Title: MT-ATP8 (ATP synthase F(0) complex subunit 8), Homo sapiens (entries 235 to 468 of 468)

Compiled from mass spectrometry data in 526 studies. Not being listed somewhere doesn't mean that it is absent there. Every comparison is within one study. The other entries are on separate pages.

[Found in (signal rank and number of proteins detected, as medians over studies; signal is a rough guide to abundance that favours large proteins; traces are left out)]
• proximal tubular epithelial cells; no. 2900 of 6400 (1 study)
• pericytes (Homo sapiens with Severe acute respiratory syndrome coronavirus 2); no. 2900 of 6500 (1 study)
• OCI-AML2 cells; no. 2600 of 5200 (2 studies, 1700 to 3600)
• synovial fibroblasts; no. 2800 of 6000 (1 study)
• frontal lobe; no. 2000 of 3000 (1 study)
• umbilical vein endothelial cells; no. 2900 of 6200 (2 studies, 1500 to 4300)
• trophectoderm-like cells; no. 3400 of 8600 (1 study)
• SK-HEP-1 cells; no. 2200 of 3600 (1 study)
• epithelial cells; no. 2000 of 2900 (1 study)
• pericytes (Homo sapiens with Human immunodeficiency virus 1 with Severe acute respiratory syndrome coronavirus 2); no. 3000 of 6500 (1 study)
• CD34+ bone marrow cells; no. 2400 of 4100 (1 study)
• rectal cancer; no. 2400 of 4000 (1 study)
• AsPC-1 cells; no. 3100 of 6700 (1 study)
• AC16 cells (Homo sapiens with Severe acute respiratory syndrome coronavirus 2); no. 2500 of 4400 (1 study)
• SUP-T1 cells; no. 2100 of 3100 (1 study)
• HSB-2 cells; no. 2200 of 3300 (1 study)
• KARPAS-45 cells; no. 2200 of 3400 (1 study)
• ACHN cells; no. 2200 of 3400 (1 study)
• HAP1 cells; no. 3200 of 7100 (6 studies, 1800 to 4000)
• luminal progenitor cells; no. 2900 of 5800 (1 study)
• peripheral blood AML blasts; no. 2900 of 5500 (1 study)
• MV4-11 cells; no. 3200 of 6700 (5 studies, 1700 to 4200)
• SK-N-SH cells (Homo sapiens with West Nile virus); no. 2200 of 3200 (1 study)
• parietal cortex; no. 2400 of 3700 (1 study)
• SK-MEL-147 cells; no. 3500 of 8000 (1 study)
• skeletal muscle myotubes; no. 2400 of 3600 (1 study)
• low-density neutrophils; no. 2300 of 3200 (1 study)
• urothelial cells (Homo sapiens with BK polyomavirus); no. 3400 of 7500 (1 study)
• mesenchymal stem cells; no. 2900 of 5400 (2 studies, 2000 to 3800)
• A549 cells; no. 3400 of 7200 (9 studies, middle half 1900 to 3900)
• SK-MEL-2 cells; no. 3600 of 8000 (1 study)
• aortic smooth muscle cells; no. 2900 of 5300 (1 study)
• LNCaP AI cells; no. 3300 of 6700 (1 study)
• PEER cells; no. 2400 of 3400 (1 study)
• LPS141 cells; no. 3700 of 8200 (1 study)
• RKO cells; no. 3200 of 5900 (3 studies, 2200 to 3800)
• naive T cells; no. 3000 of 5400 (1 study)
• fibroblasts (Homo sapiens with Human betaherpesvirus 5); no. 3400 of 6900 (1 study)
• Panc 10.05 cells; no. 3100 of 5500 (1 study)
• NCI-H1975 cells; no. 3700 of 7900 (1 study)
• hepatic stellate cells; no. 3300 of 6400 (1 study)
• BLM cells; no. 3700 of 7700 (1 study)
• kidney tubular epithelial cells; no. 4000 of 9200 (1 study)
• A549 cells (Homo sapiens with Severe acute respiratory syndrome coronavirus 2); no. 2800 of 4500 (1 study)
• iPSC-derived cardiac cells; no. 3500 of 6800 (1 study)
• pluripotent stem cell-derived neurons; no. 2700 of 4100 (1 study)
• BeWo b30 cells; no. 2700 of 4000 (1 study)
• SaOS-2 cells; no. 3600 of 7000 (1 study)
• bronchial epithelial cells (Homo sapiens with Severe acute respiratory syndrome-related coronavirus); no. 3100 of 5400 (1 study)
• iPSC-derived midbrain progenitor cells; no. 3500 of 6700 (1 study)
• MIA PaCa-2 cells; no. 3400 of 6100 (5 studies, 2100 to 3800)
• MUTZ-3 cells; no. 2800 of 4200 (1 study)
• MDA-MB-468 cells; no. 3200 of 5400 (4 studies, 2100 to 4300)
• urothelial cells; no. 3800 of 7500 (1 study)
• A673 cells; no. 3300 of 5900 (2 studies, 3000 to 3700)
• memory T cells; no. 3300 of 5500 (1 study)
• liver sinusoidal endothelial cells; no. 3600 of 6800 (1 study)
• HaCaT cells; no. 4000 of 8400 (3 studies, 1500 to 4600)
• iPSC-derived neurons; no. 3800 of 7500 (4 studies, 2900 to 4900)
• lentoid bodies; no. 4100 of 8700 (1 study)
• iPSC-derived myoblasts; no. 3400 of 5700 (1 study)
• SNU-C5 cells (Homo sapiens with Escherichia coli); no. 4300 of 9100 (1 study)
• SIG-M5 cells; no. 3400 of 5800 (1 study)
• SD-1 cells; no. 3400 of 5700 (1 study)
• SNU-C5 cells; no. 4000 of 8000 (1 study)
• enteroids; no. 3600 of 6300 (1 study)
• THP-1 cells (Homo sapiens with Semliki Forest virus); no. 3200 of 4900 (1 study)
• RD cells; no. 4000 of 7700 (2 studies, 2200 to 5800)
• HEL92.1.7 cells; no. 3500 of 5800 (1 study)
• microglia; no. 3900 of 7200 (1 study)
• pericytes; no. 3700 of 6500 (1 study)
• cultured cancer cells; no. 4300 of 8300 (1 study)
• bronchial epithelial cells (Homo sapiens with Severe acute respiratory syndrome coronavirus 2); no. 3500 of 5400 (1 study)
• SW1463 cells; no. 4400 of 8600 (1 study)
• pancreatic tumor; no. 4400 of 8200 (2 studies, 3300 to 5400)
• HCCLM3 cells; no. 3700 of 5800 (1 study)
• TEX cells; no. 4000 of 6800 (1 study)
• fibroblasts; no. 4000 of 6800 (1 study)
• embryoid bodies; no. 4700 of 9500 (1 study)
• OCI-AML5 cells; no. 3700 of 5900 (1 study)
• HT-1080 cells; no. 4000 of 6600 (2 studies, 3000 to 4900)
• OCI-AML3 cells; no. 3800 of 6000 (1 study)
• IMR-90 cells; no. 4200 of 7500 (1 study)
• GAMG cells; no. 4100 of 7000 (2 studies, 4100 to 4200)
• Ewing sarcoma xenograft tumors (Homo sapiens with Mus musculus); no. 3700 of 5600 (1 study)
• HFFF-TERT fibroblasts (Homo sapiens with Human betaherpesvirus 5); no. 4200 of 7000 (2 studies, 3200 to 5200)
• tumor pericytes; no. 3800 of 5600 (1 study)
• ML-2 cells; no. 3900 of 5800 (1 study)
• T-ALL cells; no. 4400 of 7500 (1 study)
• iPSC-derived retinal pigment epithelium; no. 4500 of 7600 (1 study)
• U-87 MG cells; no. 4700 of 7900 (2 studies, 3600 to 5700)
• retinal pigment epithelium; no. 4500 of 7100 (1 study)
• MD55A3 cells; no. 4700 of 7700 (1 study)
• ARPE-19 cells; no. 5000 of 8300 (1 study)
• VCaP cells; no. 4700 of 7100 (1 study)
• cervical squamous cell carcinoma cells; no. 4400 of 6300 (1 study)
• NALM-6 cells; no. 5000 of 8100 (1 study)
• iPSC-derived neural cells; no. 5200 of 8300 (1 study)
• SW1990 cells; no. 4800 of 7000 (1 study)
• LS1034 cells; no. 5100 of 7900 (1 study)
• cancer cell lines; no. 5000 of 7300 (1 study)

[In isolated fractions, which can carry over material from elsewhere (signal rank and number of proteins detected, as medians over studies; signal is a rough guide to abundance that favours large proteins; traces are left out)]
• induced pluripotent stem cells, mitochondria-enriched membranes; no. 77 of 3300 (1 study)
• HCT116 cells, mitochondria; no. 83 of 1900 (2 studies, 71 to 95)
• fibroblasts, mitochondria-enriched membranes; no. 210 of 3100 (1 study)
• U2OS cells, mitochondria-enriched membranes; no. 270 of 3900 (1 study)
• SH-SY5Y cells, plasma membrane; no. 300 of 4600 (1 study)
• HEK293T cells, mitochondria; no. 240 of 2800 (1 study)
• IMR-5 cells, plasma membrane; no. 320 of 4500 (1 study)
• K562 cells, mitochondria insoluble fraction; no. 270 of 2700 (1 study)
• HEK293 cells, mitochondria; no. 400 of 5200 (4 studies, 79 to 1200)
• prefrontal cortex, extracellular vesicles; no. 180 of 820 (1 study)
• pancreatic stellate cells, cell surface; no. 260 of 1800 (1 study)
• Kelly cells, plasma membrane; no. 370 of 3400 (1 study)
• caudate nucleus, extracellular vesicles; no. 200 of 840 (1 study)
• skeletal muscle, mitochondria-enriched fraction; no. 240 of 1100 (1 study)
• hippocampus, extracellular vesicles; no. 220 of 870 (1 study)
• myeloma plasma cells, cell surface; no. 340 of 2000 (1 study)
• P493-6 cells, membranes; no. 430 of 2700 (1 study)
• SK-N-BE(2)-C cells, plasma membrane; no. 610 of 4900 (1 study)
• HAP1 cells, mitochondria; no. 470 of 2700 (1 study)
• MCF7 cells, membrane and organelle fraction; no. 400 of 1800 (1 study)
• SK-N-AS cells, plasma membrane; no. 640 of 4400 (1 study)
• NLF cells, plasma membrane; no. 650 of 4300 (1 study)
• brain, sarkosyl-insoluble fraction; no. 530 of 2500 (1 study)
• PANC-1 cells, cell surface; no. 430 of 1400 (1 study)
• neuroblastoma xenograft, plasma membrane; no. 750 of 4300 (1 study)
• N/TERT keratinocytes, cell surface; no. 630 of 2800 (1 study)
• HEK293 cells, exported nanoparticle-condensate complexes; no. 600 of 2500 (1 study)
• umbilical vein endothelial cells, mitochondria; no. 640 of 2900 (1 study)
• NBL-S cells, plasma membrane; no. 870 of 4800 (1 study)
• NGP cells, plasma membrane; no. 1000 of 5500 (1 study)
• Caco-2 cells, membranes; no. 750 of 2600 (1 study)
• iPSC-derived cardiac fibroblast matrix, decellularized extracellular matrix; no. 1300 of 5700 (1 study)
• NCCIT cells, membranes; no. 1000 of 3400 (1 study)
• 16HBE14o- cells, microvesicles; no. 1100 of 3800 (1 study)
• hippocampus, RIPA buffer extract; no. 1200 of 4200 (1 study)
• engineered vascular tissue, soluble extract; no. 1800 of 8100 (1 study)
• angular gyrus, sarkosyl-insoluble fraction; no. 1800 of 7500 (1 study)

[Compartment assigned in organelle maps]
• mitochondrion; Flp-In 293 cells, HEK293 cells, iNeurons, iPSC-CMs

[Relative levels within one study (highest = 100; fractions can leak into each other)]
• SD-1 cells 100, HL-60 cells 99, SIG-M5 cells 63, Kasumi-1 cells 59, down to MOLM-13 cells 24
• Caco-2 cells membranes 100, SK-BR-3 cells membranes 56, PNT2 cells membranes 34
• HuH-1 cells 100, HepG2 cells 84, PLC/PRF/5 cells 67, HLF cells 48, down to PH5CH hepatocytes 12
• K562 cells 100, NCI-H2030 cells 84, Jurkat cells 83, A431 cells 75, down to BLM cells 48
• AsPC-1 cells 100, Panc 10.05 cells 83, MIA PaCa-2 cells 55, SW1990 cells 28, down to HPAC cells 10
• HuH-1 cells 100, HepG2 cells 83, PLC/PRF/5 cells 66, HLF cells 47, down to PH5CH-LTm cells 7
• SH-SY5Y cells 100, NLF cells 77, NBL-S cells 47
• fractions of MDA-MB-231 cells: blebbisomes 100, motile vesicles 40

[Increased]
• human ASC/TERT1 adipose-derived mesenchymal stem cells carrying an empty vector | osteogenic induction for 14 days vs growth medium (day 0), mock control cells | 1.9x (n=3)
• human ASC/TERT1 adipose-derived mesenchymal stem cells carrying a control shRNA vector | osteogenic induction for 14 days vs growth medium (day 0), control shRNA cells | 2.6x (n=3)
• human bone marrow-derived mesenchymal stromal cells expanded in culture | adipogenic differentiation (14 days) vs undifferentiated | 2.4x (n=5)
• cultured human cells | Toxoplasma gondii infection vs uninfected | 1.9x (n=6)
• human DLD-1 colorectal cancer cells | WEHI-092 (10 µM, 6 h) vs DMSO | 1.8x (n=5)
• human DLD-1 colorectal adenocarcinoma cells | WEHI-092 (6 h) vs DMSO | 1.8x (n=5)
• human GSC456 glioblastoma stem cells | YRDC knockdown vs control knockdown, both in high threonine medium | 1.3x (n=4)
• human HAP1 TAP2 knockout cells | IFNγ vs untreated, in TAP2 knockout cells | 1.7x (n=3)
• human HCC827 lung adenocarcinoma cells | gefitinib-resistant HCC827/GR vs parental HCC827 | 1.5x (n=3)
• human FreeStyle 293-F (HEK293) suspension cells | AAV5 triple transfection (72 h) vs mock transfection | 2.2x (n=3)
• human HEK293 cells | MFN2-FLAG re-expression vs MFN2 knockout | 1.8x (n=5)
• differentiated human HepaRG liver cells | 10 µM tebufenpyrad vs DMSO, 24 h | 1.5x (n=3)
• human HMC3 microglial cells | narciclasine (24 h) vs DMSO | 1.6x (n=3)
• human HMC3 microglial cells | Torin2 (24 h) vs DMSO | 1.9x (n=3)
• human imBMEP-A immortalized bone marrow erythroid progenitor cells | day 7 vs day 0 of differentiation | 1.6x (n=8)
• H9 human embryonic stem cells differentiating into induced neurons by NGN2 induction | day 4 vs day 0 of neuronal differentiation | 1.3x (n=2)
• H9 human embryonic stem cells differentiating into induced neurons by NGN2 induction | day 6 vs day 0 of neuronal differentiation | 1.4x (n=2)
• H9 human embryonic stem cells differentiating into induced neurons by NGN2 induction | day 10 vs day 0 of neuronal differentiation | 1.5x (n=2)
• H9 human embryonic stem cells differentiating into induced neurons by NGN2 induction | day 12 vs day 0 of neuronal differentiation | 1.9x (n=2)
• human KOLF2.1J iPSCs differentiated into neurons in culture | day 7 of neuronal differentiation vs undifferentiated iPSCs | 4.4x (n=5)
• human KOLF2.1J iPSCs differentiated into neurons in culture | day 10 of neuronal differentiation vs undifferentiated iPSCs | 4.6x (n=5)
• human KOLF2.1J iPSCs differentiated into neurons in culture | day 14 of neuronal differentiation vs undifferentiated iPSCs | 8.5x (n=5)
• human KOLF2.1J iPSCs differentiated into neurons in culture | day 21 of neuronal differentiation vs undifferentiated iPSCs | 8.7x (n=5)
• human KOLF2.1J iPSCs differentiated into neurons in culture | day 28 of neuronal differentiation vs undifferentiated iPSCs | 7.7x (n=5)
• human NGN3-inducible iPSC-derived neurons (NGN3m line) differentiated in culture | day 5 vs day 0 of doxycycline-induced NGN3 differentiation | 1.9x (n=3)
• human NGN3-inducible iPSC-derived neurons (NGN3m line) differentiated in culture | day 5 vs day 3 of doxycycline-induced NGN3 differentiation | 1.6x (n=3)
• human Ff-I01 iPSCs differentiated into hepatocyte-like cells in 2D culture | day 13 of differentiation vs day 0 iPSCs | 1.5x (n=3)
• human Ff-I01 iPSCs differentiated into hepatocyte-like cells in 2D culture | day 17 of differentiation vs day 0 iPSCs | 2.1x (n=2)
• human Ff-I01 iPSCs differentiated into hepatocyte-like cells in 2D culture | day 21 of differentiation vs day 0 iPSCs | 1.8x (n=3)
• human jejunal enteroids derived from adult stem cells | basal-out suspension culture vs Matrigel culture, both in differentiation medium for 6 days | 1.8x (n=4)
• human K562 leukemia cells | CDS2 knockout vs control sgRNA | 1.5x (n=4)
• human LNCaP prostate cancer cells vs human RWPE-1 benign prostate epithelial cells | LNCaP prostate cancer cells vs benign RWPE-1 cells, both in MEM | 1.6x (n=3)
• human LNCaP cells | compound T (48 h) vs DMSO | 1.7x (n=3)
• human MCF7 breast cancer cells | tamoxifen-resistant (TAMR) vs parental, both serum-starved and unstimulated | 1.7x (n=3)
• human MDA-MB-231 triple-negative breast cancer cells | radioresistant vs parental (radiosensitive) | 2x (n=3)
• human MIA PaCa-2 pancreatic cancer cells | JPH203 vs untreated | 1.3x (n=3)
• human NCI-H510 small cell lung cancer cells with doxycycline-inducible ONECUT2 | ONECUT2 induction with doxycycline vs uninduced | 1.8x (n=4)
• human PANC-1 pancreatic cancer cells | PRLX-93936 (500 nM, 10 h) vs DMSO | 1.9x (n=3)
• human ReNcell neural stem cells differentiated into neurons | day 18 vs day 0 of neuronal induction, 2D culture | 1.9x (n=2)
• in vitro differentiated human SGBS adipocytes | rosiglitazone vs DMSO (8 days) | 1.8x (n=3)
• in vitro differentiated human SGBS adipocytes | 10 µM TBBPS vs DMSO (8 days) | 2.8x (n=4)
• in vitro differentiated human SGBS adipocytes | 10 µM TCBPS vs DMSO (8 days) | 2.4x (n=4)
• human SH-SY5Y neuroblastoma cells | differentiated vs undifferentiated, wild type | 2.2x (n=3)
• PMA-differentiated human THP-1 macrophages vs human THP-1 cells | PMA-differentiated M0 macrophages vs undifferentiated THP-1 monocytes | 1.6x (n=3)

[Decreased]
• human acute myeloid leukaemia cells | TGS1 knockdown vs control shRNA | 2.4x (n=3)
• differentiated polarized monolayers of human ARPE-19 cells | LPS (24 h) vs untreated | 1.4x (n=3)
• ascending colon biopsies from pediatric patients | Crohn's disease affected area vs control | 1.8x (n=32)
• cultured human cancer cells | IMT1 (48 h) vs untreated | 2.5x (n=5)
• cultured human cancer cells | IMT1 (96 h) vs untreated | 3.9x (n=5)
• colon tissue from colorectal cancer patients | colorectal cancer tumor vs adjacent normal tissue | 1.6x (n=45)
• frontal cortex tissue homogenates from human donors | Alzheimer's disease (Braak 4-6) vs non-demented controls (Braak 0-3) | 1.5x (n=30)
• patient-derived GNS166 glioma stem cells cultured as adherent neural stem cell cultures | 5 µM FRB44 vs untreated | 1.7x (n=4)
• human HAP1 cells | USP18 knockout vs wild type, both treated with IFN | 2.1x (n=3)
• mitochondria isolated from human HEK293 cells | GTPBP8 knockout vs wild type | 23x (n=3)
• human HEK293 cells | MFN2 knockout vs wild type | 1.8x (n=5)
• human HEK293 cells | ATP5F1B knockout vs wild type | quantified only in Wild type (n=3)
• human HEK293 cells | SDHA knockout vs control | 1.8x (n=3)
• mitoplasts from human HEK293 cells | ATPAF1, ATPAF2 and FMC1 triple knockout vs wild type | 4.7x (n=2)
• 3D spheroids of primary human hepatocytes | serum-free substitute vs fetal bovine serum at seeding, 3 weeks culture | 2.3x (n=4)
• liver tissue from patients with hepatocellular carcinoma | hepatocellular carcinoma tumor vs adjacent non-tumor tissue | 1.8x (n=124)
• RIPA-soluble protein fraction of human liver tissue | severe alcohol-related hepatitis vs healthy liver | 2.3x (n=11)
• membrane proteins from human lung adenocarcinoma cell lines | CL1-5 cell line vs CL1-0 cell line | quantified only in CL1-0 (n=3)
• human MHH-ES-1 Ewing sarcoma cells with doxycycline-inducible EWSR1-FLI1 shRNA | doxycycline-induced EWSR1-FLI1 knockdown vs untreated | 1.8x (n=3)
• human primary myoblasts from quadriceps muscle | Zika virus Pf13 (48 h) vs mock-infected | quantified only in Mock 48 h (n=3)
• human SH-SY5Y neuroblastoma cells | retinoic acid then retinoic acid plus TPA in 10% FBS for 6 days vs undifferentiated | 2.1x (n=3)
• human SH-SY5Y neuroblastoma cells | retinoic acid in 3% FBS for 6 days vs undifferentiated | 2.4x (n=3)
• patient-derived SU-DIPGXIII diffuse midline glioma cells | FB23-2 (8 µM, 24 h) vs DMSO | quantified only in DMSO control (n=3)
• human U251 glioblastoma cells under continuous temozolomide treatment | temozolomide for 21 days vs untreated | 1.7x (n=5)
• primary human umbilical vein endothelial cells (HUVEC) | 1 mM glyoxal (48 h) vs untreated | 1.6x (n=4)
• human UM-Chor1 chordoma cells expressing Cas9 | TBXT-inhibiting DARPin D4 vs control DARPin E3_5, both with non-targeting sgRNA | 1.9x (n=3)

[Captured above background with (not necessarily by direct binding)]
• anti-FLAG pull-downs from human CHLA-266 atypical teratoid rhabdoid tumor cells | 3xFLAG-AMBRA1 pull-down vs 3xFLAG alone | quantified only in CHLA266 AMBRA1 (n=5)
• streptavidin pull-downs of mitochondrial fractions from human cultured cells expressing TurboID (BF) fusions | NDUFA9 pull-down vs mitochondrial-targeted control, empty vector, DMSO | 2.2x (n=3)
• immunoprecipitates from human HCT116 colon carcinoma cells | anti-p62 immunoprecipitation vs IgG control, trisomy 13 cells with bafilomycin A1 | quantified only in 13/3 p62 BafA1 (n=4)
• Sec61b pull-downs from human HEK293 cells | wild-type Sec61b pull-down vs control pull-down | 5.8x (n=2)
• Sec61b pull-downs from human HEK293 cells | wild-type Sec61b pull-down with ER stress-inducing drug vs control pull-down | 6.2x (n=2)
• anti-HA immunoprecipitates from human HEK293 cells stably expressing GFP or HA-tagged mouse iRhom2 | wild-type iRhom2-3xHA pull-down vs GFP control | 3.1x (n=3)
• GFP-Trap pull-downs from human HEK293 Flp-In T-REx cells | ATP5MG-tFT pull-down vs ILE-Deg-tFT pull-down | 3.8x (n=4)
• Af1521 macrodomain pull-downs from human HEK293T cells expressing YFP-PARP14 vs empty control-bead pull-downs from human HEK293T cells expressing YFP-PARP14 | Af1521 beads vs empty beads, with wild-type PARP14 expressed | 4.9x (n=5, technical repeats)
• Af1521 macrodomain pull-downs from human HEK293T cells expressing YFP-PARP14 vs empty control-bead pull-downs from human HEK293T cells expressing YFP-PARP14 | Af1521 beads vs empty beads, with macrodomain 1 mutant PARP14 expressed | 5.5x (n=5, technical repeats)
• APEX2 proximity-labelling streptavidin pull-downs from human U2OS Flp-In T-REx cells expressing mitochondria-anchored FRB-FIS1 | APEX2-ULK1-K46I vs APEX2 alone, both tethered to mitochondria | 3.1x (n=3)

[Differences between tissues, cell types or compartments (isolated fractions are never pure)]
• Homo sapiens | embryonal carcinoma cells vs foreskin fibroblasts | 1.9x lower (n=3)
• extracellular vesicles isolated by density gradient from postmortem brain tissue of individuals with Alzheimer's disease | density fraction 8 vs fraction 1 | 51x higher (n=5)
• Homo sapiens | cultured fibroblasts vs cultured keratinocytes | 4.4x lower (n=5)
• Homo sapiens | embryonic stem cells vs foreskin fibroblasts | 2.8x lower (n=3)
• Homo sapiens | HepG2 cells vs PH5CH hepatocytes | 6.7x higher (n=3)
• Homo sapiens | liver sinusoidal endothelial cells vs hepatocytes | 3.2x lower (n=3)
• Homo sapiens | hSYN1::dTomato+ neurons vs SOX2::EGFP+ progenitors at day 40 | 2.4x higher (n=3)